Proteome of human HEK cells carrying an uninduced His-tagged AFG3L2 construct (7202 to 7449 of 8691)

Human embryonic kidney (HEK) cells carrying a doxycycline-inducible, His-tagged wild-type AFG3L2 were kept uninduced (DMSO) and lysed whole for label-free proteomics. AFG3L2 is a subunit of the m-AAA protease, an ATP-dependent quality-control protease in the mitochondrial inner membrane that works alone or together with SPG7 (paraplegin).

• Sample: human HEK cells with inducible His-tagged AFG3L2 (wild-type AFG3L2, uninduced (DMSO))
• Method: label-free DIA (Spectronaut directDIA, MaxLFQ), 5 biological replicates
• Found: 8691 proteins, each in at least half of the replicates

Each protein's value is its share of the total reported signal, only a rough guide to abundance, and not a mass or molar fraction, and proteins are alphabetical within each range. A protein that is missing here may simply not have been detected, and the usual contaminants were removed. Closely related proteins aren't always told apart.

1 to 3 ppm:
AASDH (Beta-alanine-activating enzyme) [Q4L235]; ABCA5 (Cholesterol transporter ABCA5) [Q8WWZ7]; ABHD17C (Alpha/beta hydrolase domain-containing protein 17C) [Q6PCB6]; ABHD8 (Protein ABHD8) [Q96I13]; ACE (Angiotensin-converting enzyme) [P12821]; ACOX3 (Peroxisomal acyl-coenzyme A oxidase 3) [O15254]; ACY1 (Aminoacylase-1) [Q03154]; AKT3 (RAC-gamma serine/threonine-protein kinase) [Q9Y243]; ALX1 (ALX homeobox protein 1) [Q15699]; ANK1 (Ankyrin-1) [P16157]; AP3S1 (AP-3 complex subunit sigma-1) [Q92572]; APH1B (Gamma-secretase subunit APH-1B) [Q8WW43]; ARAP2 (Arf-GAP with Rho-GAP domain, ANK repeat and PH domain-containing protein 2) [Q8WZ64].
AREL1 (Apoptosis-resistant E3 ubiquitin protein ligase 1) [O15033]; ARHGEF4 (Rho guanine nucleotide exchange factor 4) [Q9NR80]; ARL6 (ADP-ribosylation factor-like protein 6) [Q9H0F7]; ARMCX5 (Armadillo repeat-containing X-linked protein 5) [Q6P1M9]; ASB1 (Ankyrin repeat and SOCS box protein 1) [Q9Y576]; ATG4B (Cysteine protease ATG4B) [Q9Y4P1]; ATL3 (Atlastin-3) [Q6DD88]; AVEN (Cell death regulator Aven) [Q9NQS1]; B4GALNT3 (Beta-1,4-N-acetylgalactosaminyltransferase 3) [Q6L9W6]; B4GALT3 (Beta-1,4-galactosyltransferase 3) [O60512]; B4GALT4 (Beta-1,4-galactosyltransferase 4) [O60513]; B4GALT5 (Beta-1,4-galactosyltransferase 5) [O43286]; BACH2 (Transcription regulator protein BACH2) [Q9BYV9].
BAZ2B (Bromodomain adjacent to zinc finger domain protein 2B) [Q9UIF8]; BEND4 (BEN domain-containing protein 4) [Q6ZU67]; BMPR1A (Bone morphogenetic protein receptor type-1A) [P36894]; BRCA2 (Breast cancer type 2 susceptibility protein) [P51587]; BTBD1 (BTB/POZ domain-containing protein 1) [Q9H0C5]; BTBD7 (BTB/POZ domain-containing protein 7) [Q9P203]; C1orf50 (Uncharacterized protein C1orf50) [Q9BV19]; C2CD4C (C2 calcium-dependent domain-containing protein 4C) [Q8TF44]; CBY1 (Protein chibby homolog 1) [Q9Y3M2]; CCDC125 (Coiled-coil domain-containing protein 125) [Q86Z20]; CCDC34 (Coiled-coil domain-containing protein 34) [Q96HJ3]; CCNA2 (Cyclin-A2) [P20248]; CCNL1 (Cyclin-L1) [Q9UK58].
CD63 (CD63 antigen) [P08962]; CDADC1 (Cytidine and dCMP deaminase domain-containing protein 1) [Q9BWV3]; CDK18 (Cyclin-dependent kinase 18) [Q07002]; CDK19 (Cyclin-dependent kinase 19) [Q9BWU1]; CDKN1B (Cyclin-dependent kinase inhibitor 1B) [P46527]; CDON (Cell adhesion molecule-related/down-regulated by oncogenes) [Q4KMG0]; CECR2 (Chromatin remodeling regulator CECR2) [Q9BXF3]; CEP128 (Centrosomal protein of 128 kDa) [Q6ZU80]; CHMP4C (Charged multivesicular body protein 4c) [Q96CF2]; CINP (Cyclin-dependent kinase 2-interacting protein) [Q9BW66]; CNTLN (Centlein) [Q9NXG0]; COL21A1 (Collagen alpha-1(XXI) chain) [Q96P44]; CPE (Carboxypeptidase E) [P16870].
CPLANE1 (Ciliogenesis and planar polarity effector 1) [Q9H799]; CRTC3 (CREB-regulated transcription coactivator 3) [Q6UUV7]; CUL9 (Cullin-9) [Q8IWT3]; DALRD3 (DALR anticodon-binding domain-containing protein 3) [Q5D0E6]; DET1 (DET1 homolog) [Q7L5Y6]; DMAC2L (ATP synthase subunit s, mitochondrial) [Q99766]; DMRT3 (Doublesex- and mab-3-related transcription factor 3) [Q9NQL9]; DNAL1 (Dynein axonemal light chain 1) [Q4LDG9]; DPF3 (Zinc finger protein DPF3) [Q92784]; DSC2 (Desmocollin-2) [Q02487]; DTNB (Dystrobrevin beta) [O60941]; E2F8 (Transcription factor E2F8) [A0AVK6]; EDEM1 (ER degradation-enhancing alpha-mannosidase-like protein 1) [Q92611].
EIF4EBP1 (Eukaryotic translation initiation factor 4E-binding protein 1) [Q13541]; ELAC1 (Zinc phosphodiesterase ELAC protein 1) [Q9H777]; ELL2 (RNA polymerase II elongation factor ELL2) [O00472]; EPHB1 (Ephrin type-B receptor 1) [P54762]; FAM117A (Protein FAM117A) [Q9C073]; FAM219B (Protein FAM219B) [Q5XKK7]; FARP2 (FERM, ARHGEF and pleckstrin domain-containing protein 2) [O94887]; FAT3 (Protocadherin Fat 3) [Q8TDW7]; FBXL17 (F-box/LRR-repeat protein 17) [Q9UF56]; FCSK (L-fucose kinase) [Q8N0W3]; FGFR2 (Fibroblast growth factor receptor 2) [P21802]; FLRT3 (Leucine-rich repeat transmembrane protein FLRT3) [Q9NZU0]; FMNL3 (Formin-like protein 3) [Q8IVF7].
FOXD2 (Forkhead box protein D2) [O60548]; FRAS1 (Extracellular matrix organizing protein FRAS1) [Q86XX4]; FRMPD4 (FERM and PDZ domain-containing protein 4) [Q14CM0]; GALC (Galactocerebrosidase) [P54803]; GATAD1 (GATA zinc finger domain-containing protein 1) [Q8WUU5]; GATC (Glutamyl-tRNA(Gln) amidotransferase subunit C, mitochondrial) [O43716]; GBX2 (Homeobox protein GBX-2) [P52951]; GET1 (Guided entry of tail-anchored proteins factor 1) [O00258]; GPAM (Glycerol-3-phosphate acyltransferase 1, mitochondrial) [Q9HCL2]; GPATCH3 (G patch domain-containing protein 3) [Q96I76]; GPN2 (GPN-loop GTPase 2) [Q9H9Y4]; GPR108 (Protein GPR108) [Q9NPR9]; GPSM2 (G-protein-signaling modulator 2) [P81274].
GRK3 (G protein-coupled receptor kinase 3) [P35626]; GSDME (Gasdermin-E) [O60443]; HES1 (Transcription factor HES-1) [Q14469]; HIVEP1 (Zinc finger protein 40) [P15822]; HLA-DRB1 (HLA class II histocompatibility antigen, DRB1 beta chain) [P01911]; HMGXB3 (HMG domain-containing protein 3) [Q12766]; HOMER3 (Homer protein homolog 3) [Q9NSC5]; HOXC9 (Homeobox protein Hox-C9) [P31274]; HPCAL1 (Hippocalcin-like protein 1) [P37235]; HROB (Homologous recombination OB-fold protein) [Q8N3J3]; ICA1 (Islet cell autoantigen 1) [Q05084]; IFI30 (Gamma-interferon-inducible lysosomal thiol reductase) [P13284]; IFT27 (Intraflagellar transport protein 27 homolog) [Q9BW83].
IFT80 (Intraflagellar transport protein 80 homolog) [Q9P2H3]; IQCE (IQ domain-containing protein E) [Q6IPM2]; IRAK1BP1 (Interleukin-1 receptor-associated kinase 1-binding protein 1) [Q5VVH5]; ITPKB (Inositol-trisphosphate 3-kinase B) [P27987]; JADE2 (E3 ubiquitin-protein ligase Jade-2) [Q9NQC1]; JUNB (Transcription factor JunB) [P17275]; KBTBD4 (Kelch repeat and BTB domain-containing protein 4) [Q9NVX7]; KCNAB2 (Voltage-gated potassium channel subunit beta-2) [Q13303]; KIAA0513 (Uncharacterized protein KIAA0513) [O60268]; KIFC3 (Kinesin-like protein KIFC3) [Q9BVG8]; KLHDC9 (Kelch domain-containing protein 9) [Q8NEP7]; KLHL7 (Kelch-like protein 7) [Q8IXQ5]; KPTN (KICSTOR complex protein kaptin) [Q9Y664].
LACC1 (Purine nucleoside phosphorylase LACC1) [Q8IV20]; LIAS (Lipoyl synthase, mitochondrial) [O43766]; LONRF3 (LON peptidase N-terminal domain and RING finger protein 3) [Q496Y0]; LRP10 (Low-density lipoprotein receptor-related protein 10) [Q7Z4F1]; LRP4 (Low-density lipoprotein receptor-related protein 4) [O75096]; LRRC42 (Leucine-rich repeat-containing protein 42) [Q9Y546]; LSM11 (U7 snRNA-associated Sm-like protein LSm11) [P83369]; MAGED1 (Melanoma-associated antigen D1) [Q9Y5V3]; MAML1 (Mastermind-like protein 1) [Q92585]; MAP2K5 (Dual specificity mitogen-activated protein kinase kinase 5) [Q13163]; MAPK11 (Mitogen-activated protein kinase 11) [Q15759]; MAST3 (Microtubule-associated serine/threonine-protein kinase 3) [O60307]; MBOAT1 (Membrane-bound glycerophospholipid O-acyltransferase 1) [Q6ZNC8].
MED22 (Mediator of RNA polymerase II transcription subunit 22) [Q15528]; METTL17 (Ribosome assembly protein METTL17, mitochondrial) [Q9H7H0]; MFSD14B (Hippocampus abundant transcript-like protein 1) [Q5SR56]; MIB2 (E3 ubiquitin-protein ligase MIB2) [Q96AX9]; MLF1 (Myeloid leukemia factor 1) [P58340]; MON1A (Vacuolar fusion protein MON1 homolog A) [Q86VX9]; MRPS34 (Small ribosomal subunit protein mS34) [P82930]; NAPB (Beta-soluble NSF attachment protein) [Q9H115]; NDFIP2 (NEDD4 family-interacting protein 2) [Q9NV92]; NDST2 (Bifunctional heparan sulfate N-deacetylase/N-sulfotransferase 2) [P52849]; NDUFAF6 (NADH dehydrogenase (ubiquinone) complex I, assembly factor 6) [Q330K2]; NEIL3 (Endonuclease 8-like 3) [Q8TAT5]; NES (Nestin) [P48681].
NET1 (Neuroepithelial cell-transforming gene 1 protein) [Q7Z628]; NEU3 (Sialidase-3) [Q9UQ49]; NKX2-4 (Homeobox protein Nkx-2.4) [Q9H2Z4]; NKX2-5 (Homeobox protein Nkx-2.5) [P52952]; NPRL2 (GATOR1 complex protein NPRL2) [Q8WTW4]; NR1D2 (Nuclear receptor subfamily 1 group D member 2) [Q14995]; NUDT12 (NAD-capped RNA hydrolase NUDT12) [Q9BQG2]; ORC6 (Origin recognition complex subunit 6) [Q9Y5N6]; PAX6 (Paired box protein Pax-6) [P26367]; PCDH1 (Protocadherin-1) [Q08174]; PDSS2 (All trans-polyprenyl-diphosphate synthase PDSS2) [Q86YH6]; PELI1 (E3 ubiquitin-protein ligase pellino homolog 1) [Q96FA3]; PHC1 (Polyhomeotic-like protein 1) [P78364].
PHYHD1 (Phytanoyl-CoA dioxygenase domain-containing protein 1) [Q5SRE7]; PITX2 (Pituitary homeobox 2) [Q99697]; PJA1 (E3 ubiquitin-protein ligase Praja-1) [Q8NG27]; PLEKHA8 (Pleckstrin homology domain-containing family A member 8) [Q96JA3]; PLEKHG1 (Pleckstrin homology domain-containing family G member 1) [Q9ULL1]; PLEKHO1 (Pleckstrin homology domain-containing family O member 1) [Q53GL0]; POLH (DNA polymerase eta) [Q9Y253]; PRAME (Melanoma antigen preferentially expressed in tumors) [P78395]; PRDM8 (PR domain zinc finger protein 8) [Q9NQV8]; PRRX1 (Paired mesoderm homeobox protein 1) [P54821]; RAB1A (Ras-related protein Rab-1A) [P62820]; RAI2 (Retinoic acid-induced protein 2) [Q9Y5P3]; RASSF7 (Ras association domain-containing protein 7) [Q02833].
RETREG1 (Reticulophagy regulator 1) [Q9H6L5]; REXO5 (RNA exonuclease 5) [Q96IC2]; RGS3 (Regulator of G-protein signaling 3) [P49796]; RILPL2 (RILP-like protein 2) [Q969X0]; RLIM (E3 ubiquitin-protein ligase RLIM) [Q9NVW2]; ROR2 (Tyrosine-protein kinase transmembrane receptor ROR2) [Q01974]; RPL34 (Large ribosomal subunit protein eL34) [P49207]; RPS26 (Small ribosomal subunit protein eS26) [P62854]; RTEL1 (Regulator of telomere elongation helicase 1) [Q9NZ71]; RWDD2B (RWD domain-containing protein 2B) [P57060]; SAP30 (Histone deacetylase complex subunit SAP30) [O75446]; SARAF (Store-operated calcium entry-associated regulatory factor) [Q96BY9]; SEPTIN10 (Septin-10) [Q9P0V9].
SETD6 (N-lysine methyltransferase SETD6) [Q8TBK2]; SFI1 (Protein SFI1 homolog) [A8K8P3]; SFR1 (Swi5-dependent recombination DNA repair protein 1 homolog) [Q86XK3]; SKIL (Ski-like protein) [P12757]; SLC16A2 (Monocarboxylate transporter 8) [P36021]; SLC25A38 (Mitochondrial glycine transporter) [Q96DW6]; SLC25A40 (Mitochondrial glutathione transporter SLC25A40) [Q8TBP6]; SLC25A44 (Solute carrier family 25 member 44) [Q96H78]; SLC2A13 (Proton myo-inositol cotransporter) [Q96QE2]; SLCO3A1 (Solute carrier organic anion transporter family member 3A1) [Q9UIG8]; SLCO4C1 (Solute carrier organic anion transporter family member 4C1) [Q6ZQN7]; SNAPC3 (snRNA-activating protein complex subunit 3) [Q92966]; SNX10 (Sorting nexin-10) [Q9Y5X0].
SNX33 (Sorting nexin-33) [Q8WV41]; SOBP (Sine oculis-binding protein homolog) [A7XYQ1]; SPNS1 (Protein spinster homolog 1) [Q9H2V7]; SRGAP3 (SLIT-ROBO Rho GTPase-activating protein 3) [O43295]; SSH2 (Protein phosphatase Slingshot homolog 2) [Q76I76]; STEAP1 (STEAP1 protein) [Q9UHE8]; SUV39H2 (Histone-lysine N-methyltransferase SUV39H2) [Q9H5I1]; TAF11 (Transcription initiation factor TFIID subunit 11) [Q15544]; TAF8 (Transcription initiation factor TFIID subunit 8) [Q7Z7C8]; TBC1D16 (TBC1 domain family member 16) [Q8TBP0]; TBC1D19 (TBC1 domain family member 19) [Q8N5T2]; TBP (TATA-box-binding protein) [P20226]; TBX3 (T-box transcription factor TBX3) [O15119].
TET1 (Methylcytosine dioxygenase TET1) [Q8NFU7]; TIMM17A (Mitochondrial import inner membrane translocase subunit Tim17-A) [Q99595]; TPST1 (Protein-tyrosine sulfotransferase 1) [O60507]; TRAIP (E3 ubiquitin-protein ligase TRAIP) [Q9BWF2]; TRAPPC10 (Trafficking protein particle complex subunit 10) [P48553]; TRAPPC14 (Trafficking protein particle complex subunit 14) [Q8WVR3]; TRAPPC6A (Trafficking protein particle complex subunit 6A) [O75865]; TRDMT1 (tRNA (cytosine(38)-C(5))-methyltransferase) [O14717]; TSPAN10 (Tetraspanin-10) [Q9H1Z9]; TTC12 (Tetratricopeptide repeat protein 12) [Q9H892]; UNC5C (Netrin receptor UNC5C) [O95185]; USP30 (Ubiquitin carboxyl-terminal hydrolase 30) [Q70CQ3]; VWA5B2 (von Willebrand factor A domain-containing protein 5B2) [Q8N398].
WNT5A (Protein Wnt-5a) [P41221]; WWP1 (NEDD4-like E3 ubiquitin-protein ligase WWP1) [Q9H0M0]; XPNPEP3 (Xaa-Pro aminopeptidase 3) [Q9NQH7]; YY1AP1 (YY1-associated protein 1) [Q9H869]; ZBTB4 (Zinc finger and BTB domain-containing protein 4) [Q9P1Z0]; ZBTB41 (Zinc finger and BTB domain-containing protein 41) [Q5SVQ8]; ZCCHC14 (Zinc finger CCHC domain-containing protein 14) [Q8WYQ9]; ZDHHC18 (Palmitoyltransferase ZDHHC18) [Q9NUE0]; ZFP14 (Zinc finger protein 14 homolog) [Q9HCL3]; ZFPM2 (Zinc finger protein ZFPM2) [Q8WW38]; ZFTA (Zinc finger translocation-associated protein) [C9JLR9]; ZNF12 (Zinc finger protein 12) [P17014]; ZNF136 (Zinc finger protein 136) [P52737].
ZNF142 (Zinc finger protein 142) [P52746]; ZNF143 (Zinc finger protein 143) [P52747]; ZNF276 (Zinc finger protein 276) [Q8N554]; ZNF317 (Zinc finger protein 317) [Q96PQ6]; ZNF331 (Zinc finger protein 331) [Q9NQX6]; ZNF383 (Zinc finger protein 383) [Q8NA42]; ZNF410 (Zinc finger protein 410) [Q86VK4]; ZNF430 (Zinc finger protein 430) [Q9H8G1]; ZNF445 (Zinc finger protein 445) [P59923]; ZNF485 (Zinc finger protein 485) [Q8NCK3]; ZNF551 (Zinc finger protein 551) [Q7Z340]; ZNF654 (Zinc finger protein 654) [Q8IZM8]; ZNF775 (Zinc finger protein 775) [Q96BV0].
ZSWIM3 (Zinc finger SWIM domain-containing protein 3) [Q96MP5].